# Francisella tularensis ruvB, Holliday junction branch migration complex subunit RuvB [A0Q6B4]

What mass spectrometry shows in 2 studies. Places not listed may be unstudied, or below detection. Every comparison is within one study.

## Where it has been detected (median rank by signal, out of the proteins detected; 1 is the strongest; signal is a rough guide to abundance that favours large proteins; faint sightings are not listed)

cultured cells | no. 580 of 1300 (1 study)

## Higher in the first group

lpxD1 null mutant vs wild type, both at 18 °C, in membrane-enriched fraction of Francisella tularensis subsp. novicida U112 cultures: 1.8-fold (n=3)
lpxD1 null mutant vs wild type, both at 21 °C, in membrane-enriched fraction of Francisella tularensis subsp. novicida U112 cultures: 1.9-fold (n=3)